== Pyruvate kinase (pykA), Staphylococcus aureus ==

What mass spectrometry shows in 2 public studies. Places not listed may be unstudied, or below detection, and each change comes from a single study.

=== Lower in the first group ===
  nanopillar surface NW-850-5 vs smooth titanium control surface [Staphylococcus aureus Newman cells recovered from titanium discs after 24 h]: 1.6x (n=3)
  crizotinib (0.5x MIC, 1 h) vs untreated [S. aureus Newman cultured in TSB]: 2x (n=3)
  crizotinib (0.5x MIC, 2 h) vs untreated [S. aureus Newman cultured in TSB]: 2.3x (n=3)